== Drosophila melanogaster CG11740 – RE08932p ==

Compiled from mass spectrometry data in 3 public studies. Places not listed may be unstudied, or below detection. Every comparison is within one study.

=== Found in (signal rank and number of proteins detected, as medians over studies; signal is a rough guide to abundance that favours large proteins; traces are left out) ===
midgut | #1100 of 2400 (1 study)

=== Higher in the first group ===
heterozygous atg2 mutation vs mtDNA mutator alone [whole third instar Drosophila melanogaster larvae]: 1.8-fold (n=4)

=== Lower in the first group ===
0 h RPF vs -4 h RPF [midguts of w1118 Drosophila melanogaster animals]: 1.5-fold (n=4)
Lsp2 knockdown vs control [Drosophila melanogaster prepupae]: 3.7-fold (n=6)